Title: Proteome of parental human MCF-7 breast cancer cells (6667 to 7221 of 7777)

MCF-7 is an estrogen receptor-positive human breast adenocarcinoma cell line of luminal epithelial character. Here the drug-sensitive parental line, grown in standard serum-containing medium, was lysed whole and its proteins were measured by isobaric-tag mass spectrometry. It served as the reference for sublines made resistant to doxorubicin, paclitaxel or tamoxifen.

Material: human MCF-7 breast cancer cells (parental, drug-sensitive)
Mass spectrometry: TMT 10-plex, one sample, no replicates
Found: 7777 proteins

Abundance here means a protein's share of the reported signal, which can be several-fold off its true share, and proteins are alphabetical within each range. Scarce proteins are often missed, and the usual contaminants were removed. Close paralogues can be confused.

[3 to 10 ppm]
gene	name
A0A6Q8PF18	Tripartite motif-containing protein 2
AARSD1	Alanyl-tRNA editing protein Aarsd1
ABCB9	ABCB9 protein
ABCC3	ATP-binding cassette sub-family C member 3
ABCD4	Lysosomal cobalamin transporter ABCD4
ABHD17C	Alpha/beta hydrolase domain-containing protein 17C
ABI3	ABI gene family member 3
ACTR3B	Actin-related protein 3B
ACVR1B	Activin receptor type-1B
ADD2	Beta-adducin
ADIRF	Adipogenesis regulatory factor
AEBP1	Adipocyte enhancer-binding protein 1
AFF1	AF4/FMR2 family member 1
AGAP1	Arf-GAP with GTPase, ANK repeat and PH domain-containing protein 1
AGAP2	Arf-GAP with GTPase, ANK repeat and PH domain-containing protein 2
AJUBA	LIM domain-containing protein ajuba
AKIRIN2	Akirin-2
AKR7A3	Aldo-keto reductase family 7 member A3
ALDH1A3	Retinaldehyde dehydrogenase 3
AMMECR1	Nuclear protein AMMECR1
AMN1	Protein AMN1 homolog
ANTKMT	Adenine nucleotide translocase lysine N-methyltransferase
AP1S3	AP complex subunit sigma
AP3S2	AP-3 complex subunit sigma-2
AP4S1	AP complex subunit sigma
ARHGAP27	Rho GTPase-activating protein 27
ARHGAP4	Rho GTPase-activating protein 4
ARHGEF10L	Rho guanine nucleotide exchange factor 10-like protein
ARHGEF17	Rho guanine nucleotide exchange factor 17
ARHGEF18	Rho guanine nucleotide exchange factor 18
ARHGEF26	Rho guanine nucleotide exchange factor 26
ARHGEF28	Rho guanine nucleotide exchange factor 28
ARL6	ADP-ribosylation factor-like protein 6
ARMCX4	Armadillo repeat-containing X-linked protein 4
ASB6	Ankyrin repeat and SOCS box protein 6
ASB9	Ankyrin repeat and SOCS box protein 9
ATF6B	Cyclic AMP-dependent transcription factor ATF-6 beta
ATP6V0A4	V-type proton ATPase 116 kDa subunit a 4
ATP8A1	Phospholipid-transporting ATPase IA
ATP9B	Probable phospholipid-transporting ATPase IIB
ATXN7	Ataxin-7
ATXN7L3	Ataxin-7-like protein 3
AVEN	Cell death regulator Aven
AZGP1	Zinc-alpha-2-glycoprotein
AZI2	5-azacytidine-induced protein 2
B4GALT3	Beta-1,4-galactosyltransferase 3
B4GALT5	Beta-1,4-galactosyltransferase 5
B8ZZF3	Mediator complex subunit 26
BACH1	Transcription regulator protein BACH1
BARD1	BRCA1-associated RING domain protein 1
BBLN	Bublin coiled-coil protein
BCAR3	Breast cancer anti-estrogen resistance protein 3
BCL10	B-cell lymphoma/leukemia 10
BCL11B	B-cell lymphoma/leukemia 11B
BCL7B	B-cell CLL/lymphoma 7 protein family member B
BCORL1	BCL-6 corepressor-like protein 1
BDH2	Dehydrogenase/reductase SDR family member 6
BGN	Biglycan
BICDL2	BICD family-like cargo adapter 2
BIRC5	Baculoviral IAP repeat-containing protein 5
BMPR1A	Bone morphogenetic protein receptor type-1A
BRCA1	Breast cancer type 1 susceptibility protein
BRCA2	Breast cancer type 2 susceptibility protein
BTBD1	BTB/POZ domain-containing protein 1
C14orf119	Uncharacterized protein C14orf119
C15orf61	Uncharacterized protein C15orf61
C19orf25	UPF0449 protein C19orf25
C1orf122	Uncharacterized protein C1orf122
C6orf120	UPF0669 protein C6orf120
C6orf132	Uncharacterized protein C6orf132
C6orf47	Uncharacterized protein C6orf47
CACNA2D1	Voltage-dependent calcium channel subunit alpha-2/delta-1
CAMKK2	Calcium/calmodulin-dependent protein kinase kinase 2
CASP2	Caspase-2
CAVIN3	Caveolae-associated protein 3
CCDC120	Coiled-coil domain-containing protein 120
CCDC152	Coiled-coil domain-containing protein 152
CCDC174	Coiled-coil domain-containing protein 174
CCDC18	Coiled-coil domain-containing protein 18
CCDC88A	Girdin
CCM2	Cerebral cavernous malformations 2 protein
CCNDBP1	Cyclin-D1-binding protein 1
CCNL2	Cyclin-L2
CCP110	Centriolar coiled-coil protein of 110 kDa
CDA	Cytidine deaminase
CDC25C	M-phase inducer phosphatase 3
CDC34	Ubiquitin-conjugating enzyme E2 R1
CDC7	Cell division cycle 7-related protein kinase
CDH23	Cadherin-23
CDR2L	Cerebellar degeneration-related protein 2-like
CDT1	DNA replication factor Cdt1
CENPK	Centromere protein K
CENPL	Centromere protein L
CENPO	Centromere protein O
CEP135	Centrosomal protein of 135 kDa
CEP192	Centrosomal protein of 192 kDa
CEP83	Centrosomal protein of 83 kDa
CFAP36	Cilia- and flagella-associated protein 36
CHKB	Choline/ethanolamine kinase
CHML	Rab proteins geranylgeranyltransferase component A 2
CHST12	Carbohydrate sulfotransferase 12
CKAP2L	Cytoskeleton-associated protein 2-like
CLEC16A	Protein CLEC16A
CLIC5	Chloride intracellular channel protein 5
CLIP2	CAP-Gly domain-containing linker protein 2
CLUAP1	Clusterin-associated protein 1
CMPK2	UMP-CMP kinase 2, mitochondrial
CNNM2	Metal transporter CNNM2
CNTNAP1	Contactin-associated protein 1
COA4	Cytochrome c oxidase assembly factor 4 homolog, mitochondrial
CPE	Carboxypeptidase E
CPEB2	Cytoplasmic polyadenylation element-binding protein 2
CRACR2A	EF-hand calcium-binding domain-containing protein 4B
CRAMP1	Protein cramped-like
CRBN	Protein cereblon
CREB3L4	Cyclic AMP-responsive element-binding protein 3-like protein 4
CRLF1	Cytokine receptor-like factor 1
CRTC1	CREB-regulated transcription coactivator 1
CRTC2	CREB-regulated transcription coactivator 2
CSNK1G3	Casein kinase I isoform gamma-3
CT45A10	Cancer/testis antigen family 45 member A10
CTHRC1	Collagen triple helix repeat-containing protein 1
CTNNA2	Catenin alpha-2
CUEDC1	CUE domain-containing protein 1
CUL9	Cullin-9
CUTC	Copper homeostasis protein cutC homolog
CYFIP2	Cytoplasmic FMR1-interacting protein
CYLD	Deubiquitinating enzyme CYLD
CYTH1	Cytohesin-1
DCAF10	DDB1- and CUL4-associated factor 10
DCAF15	DDB1- and CUL4-associated factor 15
DCP1B	mRNA-decapping enzyme 1B
DDHD1	Phospholipase DDHD1
DENND1A	DENN domain-containing protein 1A
DENND6A	Protein DENND6A
DHRS11	Dehydrogenase/reductase SDR family member 11
DHX34	Probable ATP-dependent RNA helicase DHX34
DIS3L	DIS3-like exonuclease 1
DNAJC16	DnaJ homolog subfamily C member 16
DNAL1	Dynein axonemal light chain 1
DOCK9	Dedicator of cytokinesis protein 9
DOP1A	Protein dopey-1
DPH7	Diphthine methyltransferase
DPYD	Dihydropyrimidine dehydrogenase [NADP(+)]
DTL	Denticleless protein homolog
DTNBP1	Dysbindin
DUSP1	Dual specificity protein phosphatase 1
DYM	Dymeclin
DYSF	Dysferlin
EDRF1	Erythroid differentiation-related factor 1
EEF1AKMT2	EEF1A lysine methyltransferase 2
EEF1AKMT4	EEF1A lysine methyltransferase 4
EFNB2	Ephrin-B2
EIF2AK4	eIF-2-alpha kinase GCN2
EIF4EBP1	Eukaryotic translation initiation factor 4E-binding protein 1
ELAVL3	ELAV-like protein 3
ELF2	ETS-related transcription factor Elf-2
ELP4	Elongator complex protein 4
EMB	Embigin
EPHA3	Receptor protein-tyrosine kinase
EPHX2	Bifunctional epoxide hydrolase 2
EPHX4	Epoxide hydrolase 4
ERBB4	Receptor tyrosine-protein kinase erbB-4
ESAM	Endothelial cell-selective adhesion molecule
ESPN	Espin
ETNK2	Ethanolamine kinase 2
EVI5L	EVI5-like protein
F10	Coagulation factor X
FAM107B	Protein FAM107B
FAM118B	Protein FAM118B
FAM169A	Soluble lamin-associated protein of 75 kDa
FANCL	E3 ubiquitin-protein ligase FANCL
FBRS	Probable fibrosin-1
FBXL12	F-box/LRR-repeat protein 12
FBXL15	F-box/LRR-repeat protein 15
FBXL20	F-box/LRR-repeat protein 20
FBXO3	F-box only protein 3
FBXO4	F-box only protein 4
FBXO6	F-box only protein 6
FBXW4	F-box/WD repeat-containing protein 4
FBXW9	F-box/WD repeat-containing protein 9
FDX2	Ferredoxin-2, mitochondrial
FERMT1	Fermitin family homolog 1
FGD4	FYVE, RhoGEF and PH domain-containing protein 4
FIGNL1	Fidgetin-like protein 1
FMN2	Formin-2
FMNL3	Formin-like protein 3
FOXJ3	Forkhead box J3, isoform CRA_b
FOXO3	Forkhead box protein O3
FPGT-TNNI3K	FPGT-TNNI3K readthrough
FRMD4A	FERM domain-containing protein 4A
FRMD8	FERM domain-containing protein 8
FTSJ1	tRNA (cytidine(32)/guanosine(34)-2'-O)-methyltransferase
FUT1	Galactoside alpha-(1,2)-fucosyltransferase 1
GALNT12	Polypeptide N-acetylgalactosaminyltransferase 12
GAMT	Guanidinoacetate N-methyltransferase
GAS2L3	GAS2-like protein 3
GATD3B	Glutamine amidotransferase-like class 1 domain-containing protein 3B, mitochondrial
GEMIN8	Gem-associated protein 8
GFAP	Glial fibrillary acidic protein
GFOD2	Glucose-fructose oxidoreductase domain-containing protein 2
GGNBP2	Gametogenetin-binding protein 2
GGT6	Glutathione hydrolase 6
GGT7	Glutathione hydrolase 7
GLIPR2	Golgi-associated plant pathogenesis-related protein 1
GLRX	Glutaredoxin-1
GNA14	Guanine nucleotide-binding protein subunit alpha-14
GNAT3	Guanine nucleotide-binding protein G(t) subunit alpha-3
GNGT2	Guanine nucleotide-binding protein subunit gamma
GNPDA2	Glucosamine-6-phosphate deaminase 2
GPATCH11	Coiled-coil domain-containing protein 75
GPR180	Integral membrane protein GPR180
GRAMD1B	Protein Aster-B
GTF2E1	General transcription factor IIE subunit 1
HDAC7	Histone deacetylase 7
HIKESHI	Protein Hikeshi
HLCS	Biotin--protein ligase
HMGCS2	Hydroxymethylglutaryl-CoA synthase, mitochondrial
HNMT	Histamine N-methyltransferase
HOMER2	Homer protein homolog 2
HOXC10	Homeobox protein Hox-C10
HPS5	BLOC-2 complex member HPS5
HPSE	Heparanase
HS6ST1	Heparan-sulfate 6-O-sulfotransferase 1
HSH2D	Hematopoietic SH2 domain-containing protein
ICE2	Little elongation complex subunit 2
ICMT	Protein-S-isoprenylcysteine O-methyltransferase
ICOSLG	ICOS ligand
IFIT2	Interferon-induced protein with tetratricopeptide repeats 2
IFT172	Intraflagellar transport protein 172 homolog
IFT46	Intraflagellar transport protein 46 homolog
IFT70A	Intraflagellar transport protein 70A
IGFBP4	Insulin-like growth factor-binding protein 4
IL17RA	Interleukin-17 receptor A
ILRUN	Protein ILRUN
IMPACT	Protein IMPACT
IMUP	Immortalization up-regulated protein
INPP5B	Type II inositol 1,4,5-trisphosphate 5-phosphatase
IRS2	Insulin receptor substrate 2
ISG20	Interferon-stimulated gene 20 kDa protein
ITM2C	Integral membrane protein 2C
ITPKC	Inositol-trisphosphate 3-kinase C
ITPRIPL2	Inositol 1,4,5-trisphosphate receptor-interacting protein-like 2
JOSD2	Josephin-2
KALRN	Non-specific serine/threonine protein kinase
KAT2B	Histone acetyltransferase KAT2B
KHK	Ketohexokinase
KIF7	Kinesin-like protein KIF7
KIRREL1	Kin of IRRE-like protein 1
KLHL13	Kelch-like protein 13
KLRG2	Killer cell lectin-like receptor subfamily G member 2
KRT8	Keratin, type II cytoskeletal 8
LAGE3	EKC/KEOPS complex subunit LAGE3
LAMC2	Laminin subunit gamma-2
LAPTM4A	Lysosomal-associated transmembrane protein 4A
LAPTM4B	Lysosomal-associated transmembrane protein 4B
LGALSL	Galectin-related protein
LIN37	Protein lin-37 homolog
LIN54	Protein lin-54 homolog
LIN9	Protein lin-9 homolog
LIPT2	Octanoyl-[acyl-carrier-protein]:protein N-octanoyltransferase LIPT2, mitochondrial
LMTK2	Serine/threonine-protein kinase LMTK2
LONRF2	LON peptidase N-terminal domain and RING finger protein 2
LPIN1	Phosphatidate phosphatase LPIN1
LRRC7	Leucine-rich repeat-containing protein 7
LRRC8B	Volume-regulated anion channel subunit LRRC8B
LSM1	U6 snRNA-associated Sm-like protein LSm1
LSM11	U7 snRNA-associated Sm-like protein LSm11
LTV1	Protein LTV1 homolog
MAGEL2	MAGE-like protein 2
MAPK7	Mitogen-activated protein kinase 7
MARVELD3	MARVEL domain-containing protein 3
MASTL	Serine/threonine-protein kinase greatwall
MBOAT1	Membrane-bound glycerophospholipid O-acyltransferase 1
MCC	Colorectal mutant cancer protein
MCF2L	Guanine nucleotide exchange factor DBS
MCOLN1	Mucolipin-1
MDP1	Magnesium-dependent phosphatase 1
MECOM	Histone-lysine N-methyltransferase MECOM
MELTF	Melanotransferrin
MET	Hepatocyte growth factor receptor
MFGE8	Lactadherin
MGRN1	E3 ubiquitin-protein ligase MGRN1
MICAL2	[F-actin]-monooxygenase MICAL2
MIER2	Mesoderm induction early response protein 2
MIGA2	Mitoguardin 2
MME	Atriopeptidase
MMP24OS	Protein MMP24OS
MNS1	Meiosis-specific nuclear structural protein 1
MNX1	Motor neuron and pancreas homeobox protein 1
MSANTD7	Myb/SANT-like DNA-binding domain-containing protein 7
MSMO1	Methylsterol monooxygenase 1
MT-ND2	NADH-ubiquinone oxidoreductase chain 2
MT1X	Metallothionein-1X
MTMR6	Phosphatidylinositol-3,5-bisphosphate 3-phosphatase MTMR6
MTRES1	Mitochondrial transcription rescue factor 1
MUS81	Structure-specific endonuclease subunit MUS81
MYBL2	Myb-related protein B
NABP2	SOSS complex subunit B1
NBEA	Neurobeachin
NBR1	Next to BRCA1 gene 1 protein
NDFIP1	NEDD4 family-interacting protein 1
NDFIP2	NEDD4 family-interacting protein 2
NDST1	Bifunctional heparan sulfate N-deacetylase/N-sulfotransferase 1
NDUFAF8	NADH dehydrogenase [ubiquinone] 1 alpha subcomplex assembly factor 8
NEK3	Serine/threonine-protein kinase Nek3
NEU3	Sialidase-3
NEXN	Nexilin
NFIA	Nuclear factor 1
NFKBIL1	NF-kappa-B inhibitor-like protein 1
NHEJ1	Non-homologous end-joining factor 1
NHSL1	NHS-like protein 1
NKIRAS2	NF-kappa-B inhibitor-interacting Ras-like protein 2
NLRP1	NACHT, LRR and PYD domains-containing protein 1
NLRP10	NACHT, LRR and PYD domains-containing protein 10
NQO2	Ribosyldihydronicotinamide dehydrogenase [quinone]
NR2C1	Nuclear receptor subfamily 2 group C member 1
NUDT2	Bis(5'-nucleosyl)-tetraphosphatase [asymmetrical]
NUFIP1	FMR1-interacting protein NUFIP1
OFD1	Centriole and centriolar satellite protein OFD1
OIP5	Protein Mis18-beta
OSBPL7	Oxysterol-binding protein-related protein 7
OSTM1	Osteopetrosis-associated transmembrane protein 1
P2RY2	P2Y purinoceptor 2
PADI2	Protein-arginine deiminase type-2
PAN2	PAN2-PAN3 deadenylation complex catalytic subunit PAN2
PARVB	Beta-parvin
PBX2	Pre-B-cell leukemia transcription factor 2
PCBP4	Poly(rC)-binding protein 4
PCGF1	Polycomb group RING finger protein 1
PCGF2	Polycomb group RING finger protein 2
PDE5A	cGMP-specific 3',5'-cyclic phosphodiesterase
PEG10	Retrotransposon-derived protein PEG10
PEX11G	Peroxisomal membrane protein 11C
PGAP1	GPI inositol-deacylase
PGM2L1	Glucose 1,6-bisphosphate synthase
PGR	Progesterone receptor
PHC1	Polyhomeotic-like protein 1
PIBF1	Progesterone-induced-blocking factor 1
PIK3CA	Phosphatidylinositol 4,5-bisphosphate 3-kinase catalytic subunit alpha isoform
PIP4K2B	Phosphatidylinositol 5-phosphate 4-kinase type-2 beta
PLA2G12A	Group XIIA secretory phospholipase A2
PLCD1	1-phosphatidylinositol 4,5-bisphosphate phosphodiesterase delta-1
PLD1	Phospholipase D1
PLEKHA2	Pleckstrin homology domain-containing family A member 2
PLK2	Serine/threonine-protein kinase PLK2
PLP2	Proteolipid protein 2
PNMA3	Paraneoplastic antigen Ma3
POLD4	DNA polymerase delta subunit 4
POLR2I	DNA-directed RNA polymerase II subunit RPB9
POLR2K	DNA-directed RNA polymerases I, II, and III subunit RPABC4
POLR2M	DNA-directed RNA polymerase II subunit GRINL1A
POLR3G	DNA-directed RNA polymerase III subunit RPC7
POM121	Nuclear envelope pore membrane protein POM 121
PPIP5K1	Inositol hexakisphosphate and diphosphoinositol-pentakisphosphate kinase
PPP1R11	E3 ubiquitin-protein ligase PPP1R11
PPP1R12B	Protein phosphatase 1 regulatory subunit 12B
PPP1R9A	Neurabin-1
PPP2R5B	Serine/threonine-protein phosphatase 2A 56 kDa regulatory subunit beta isoform
PPP3CB	Serine/threonine-protein phosphatase
PPP3CC	Serine/threonine-protein phosphatase 2B catalytic subunit gamma isoform
PPP6R2	Serine/threonine-protein phosphatase 6 regulatory subunit 2
PRADC1	Protease-associated domain-containing protein 1
PRDM2	PR domain zinc finger protein 2
PRKAG2	5'-AMP-activated protein kinase subunit gamma-2
PRKCH	Protein kinase C eta type
PRR3	Proline-rich protein 3
PSMB10	Proteasome subunit beta type-10
PTPN3	Tyrosine-protein phosphatase non-receptor type 3
PTPRE	Receptor-type tyrosine-protein phosphatase epsilon
PTPRG	Receptor-type tyrosine-protein phosphatase gamma
PUM2	Pumilio homolog 2
PWP2	Periodic tryptophan protein 2 homolog
PWWP2B	PWWP domain-containing protein 2B
PYGM	Glycogen phosphorylase, muscle form
RAB28	Ras-related protein Rab-28
RAB2B	Ras-related protein Rab-2B
RAC2	Ras-related C3 botulinum toxin substrate 2
RAD54B	DNA repair and recombination protein RAD54B
RALGAPA2	Ral GTPase-activating protein subunit alpha-2
RANBP17	Ran-binding protein 17
RAP2A	Ras-related protein Rap-2a
RARA	Retinoic acid receptor alpha
RASA2	Ras GTPase-activating protein 2
RASA3	Ras GTPase-activating protein 3
RBAK	RB-associated KRAB zinc finger protein
RCE1	CAAX prenyl protease 2
RCOR2	REST corepressor 2
REPS2	RalBP1-associated Eps domain-containing protein 2
RFXAP	Regulatory factor X-associated protein
RIC1	Protein RIC1 homolog
RIC8B	Chaperone Ric-8B
RNF11	RING finger protein 11
RNF126	RING-type E3 ubiquitin transferase
RNF14	E3 ubiquitin-protein ligase RNF14
RPAP2	Putative RNA polymerase II subunit B1 CTD phosphatase RPAP2
RPUSD1	RNA pseudouridylate synthase domain-containing protein 1
RRN3	RNA polymerase I-specific transcription initiation factor RRN3
RTEL1	Regulator of telomere elongation helicase 1
SAC3D1	SAC3 domain-containing protein 1
SALL2	Sal-like protein 2
SAMD4A	Protein Smaug homolog 1
SASS6	Spindle assembly abnormal protein 6 homolog
SCD5	Stearoyl-CoA desaturase 5
SCNM1	Sodium channel modifier 1
SCRN3	Secernin-3
SELENOK	Selenoprotein K
SENP1	Sentrin-specific protease 1
SETD1B	Histone-lysine N-methyltransferase SETD1B
SETMAR	Histone-lysine N-methyltransferase SETMAR
SGO2	Shugoshin 2
SGTB	Small glutamine-rich tetratricopeptide repeat-containing protein beta
SH2B1	SH2B adapter protein 1
SH3BGRL2	SH3 domain-binding glutamic acid-rich-like protein 2
SHB	SH2 domain-containing adapter protein B
SIRPA	Tyrosine-protein phosphatase non-receptor type substrate 1
SKIL	Ski-like protein
SLC19A2	Thiamine transporter 1
SLC25A14	Brain mitochondrial carrier protein 1
SLC26A11	Sodium-independent sulfate anion transporter
SLC29A2	Equilibrative nucleoside transporter 2
SLC35F2	Solute carrier family 35 member F2
SLC46A1	Proton-coupled folate transporter
SLC6A15	Sodium-dependent neutral amino acid transporter B(0)AT2
SLC6A9	Sodium- and chloride-dependent glycine transporter 1
SLX4IP	Protein SLX4IP
SMAD1	Mothers against decapentaplegic homolog 1
SMUG1	Single-strand selective monofunctional uracil DNA glycosylase
SNAP47	Synaptosomal-associated 47 kDa protein
SNAPC1	snRNA-activating protein complex subunit 1
SNX13	Sorting nexin-13
SORBS3	Vinexin
SOS2	Son of sevenless homolog 2
SP140L	Nuclear body protein SP140-like protein
SP2	Transcription factor Sp2
SP4	Transcription factor Sp4
SPARC	Osteonectin
SPATA13	Spermatogenesis-associated protein 13
SPATA2	Spermatogenesis-associated protein 2
SPATA2L	Spermatogenesis-associated protein 2-like protein
STAG3	Cohesin subunit SA-3
STK36	Serine/threonine-protein kinase 36
STXBP5	Syntaxin-binding protein 5
SULT1A1	Sulfotransferase 1A1
SUMF1	Formylglycine-generating enzyme
SUSD2	Sushi domain-containing protein 2
SYBU	Syntabulin
SYK	Tyrosine-protein kinase SYK
SYNRG	Synergin gamma
TAF11	Transcription initiation factor TFIID subunit 11
TAF8	Transcription initiation factor TFIID subunit 8
TARBP1	tRNA (guanosine(18)-2'-O)-methyltransferase TARBP1
TBC1D22B	TBC1 domain family member 22B
TBCEL	Tubulin-specific chaperone cofactor E-like protein
TBCK	TBC domain-containing protein kinase-like protein
TENT2	Poly(A) RNA polymerase GLD2
TEPSIN	AP-4 complex accessory subunit Tepsin
TET3	Methylcytosine dioxygenase TET
TEX30	Testis-expressed protein 30
TFAP4	Transcription factor AP-4
TGFB3	Transforming growth factor beta-3 proprotein
TGFBR1	TGF-beta receptor type-1
THAP4	Peroxynitrite isomerase THAP4
THBS3	Thrombospondin-3
TIMP1	Metalloproteinase inhibitor 1
TIMP2	Metalloproteinase inhibitor 2
TLE5	TLE family member 5
TLK1	Serine/threonine-protein kinase tousled-like 1
TMC6	Transmembrane channel-like protein 6
TMC7	Transmembrane channel-like protein
TMEM175	Endosomal/lysosomal proton channel TMEM175
TMEM181	Transmembrane protein 181
TMEM231	Transmembrane protein 231
TMEM53	Transmembrane protein 53
TMEM63A	Mechanosensitive cation channel TMEM63A
TMEM87B	Transmembrane protein 87B
TNFAIP2	Tumor necrosis factor alpha-induced protein 2
TNFRSF10B	Tumor necrosis factor receptor superfamily member 10B
TNFRSF12A	Tumor necrosis factor receptor superfamily member 12A
TNK1	Non-receptor tyrosine-protein kinase TNK1
TNRC6A	Trinucleotide repeat-containing gene 6A protein
TOM1	Target of Myb1 membrane trafficking protein
TOP3B	DNA topoisomerase 3-beta-1
TOR2A	Torsin-2A
TPCN1	Two pore calcium channel protein 1
TPRKB	EKC/KEOPS complex subunit TPRKB
TRAF3	TNF receptor-associated factor 3
TRAF5	TNF receptor-associated factor 5
TRAF7	E3 ubiquitin-protein ligase TRAF7
TREX1	Three-prime repair exonuclease 1
TRIML2	Probable E3 ubiquitin-protein ligase TRIML2
TRMT10A	tRNA methyltransferase 10 homolog A
TRMT12	tRNA wybutosine-synthesizing protein 2 homolog
TRO	Trophinin
TSKU	Tsukushi
TSPAN3	Tetraspanin-3
TSR3	18S rRNA aminocarboxypropyltransferase
TTC21B	Tetratricopeptide repeat protein 21B
TTC28	Tetratricopeptide repeat protein 28
TTC7B	Tetratricopeptide repeat protein 7B
TTL	Tubulin--tyrosine ligase
TUBB4A	Tubulin beta-4A chain
TUBGCP5	Gamma-tubulin complex component 5
TXNDC15	Thioredoxin domain-containing protein 15
TYMS	Thymidylate synthase
U3KQP1	Asparagine synthetase domain-containing protein 1
UBE2A	Ubiquitin-conjugating enzyme E2 A
UBE2E1	Ubiquitin-conjugating enzyme E2 E1
UBOX5	RING finger protein 37
UGT2B17	UDP-glucuronosyltransferase 2B17
USP25	Ubiquitin carboxyl-terminal hydrolase 25
USP38	Ubiquitin carboxyl-terminal hydrolase 38
USP40	Ubiquitin carboxyl-terminal hydrolase 40
USP6NL	USP6 N-terminal-like protein
UTY	Histone demethylase UTY
VIL1	Villin-1
VPS54	Vacuolar protein sorting-associated protein 54
VPS9D1	Chromosome 16 open reading frame 7, isoform CRA_b
WDFY3	WD repeat and FYVE domain-containing protein 3
WDR35	WD repeat-containing protein 35
WDR45	WD repeat domain phosphoinositide-interacting protein 4
WDR83	WD repeat domain-containing protein 83
WEE1	Wee1-like protein kinase
WNK2	Serine/threonine-protein kinase WNK2
WRAP53	Telomerase Cajal body protein 1
WWTR1	WW domain-containing transcription regulator protein 1
XRCC3	DNA repair protein XRCC3
ZBTB43	Zinc finger and BTB domain-containing protein 43
ZBTB8OS	Protein archease
ZC3H10	Zinc finger CCCH domain-containing protein 10
ZFAND6	AN1-type zinc finger protein 6
ZFP36L1	mRNA decay activator protein ZFP36L1
ZFP64	Zinc finger protein 64
ZFTRAF1	Zinc finger TRAF-type-containing protein 1
ZFYVE27	Protrudin
ZNF101	Zinc finger protein 101
ZNF114	Zinc finger protein 114
ZNF12	Zinc finger protein 12
ZNF219	Zinc finger protein 219
ZNF397	Zinc finger protein 397
ZNF407	Zinc finger protein 407
ZNF446	Zinc finger protein 446
ZNF467	Zinc finger protein 467
ZNF486	Zinc finger protein 486
ZNF507	ZNF507 protein
ZNF511	Zinc finger protein 511
ZNF562	Zinc finger protein 562
ZNF581	Zinc finger protein 581
ZNF654	Zinc finger protein 654
ZNF7	Zinc finger protein 7
ZNF717	Zinc finger protein 717
ZNF773	Zinc finger protein 773
ZNF777	Zinc finger protein 777
ZNF829	Zinc finger protein 829
ZNRF1	E3 ubiquitin-protein ligase ZNRF1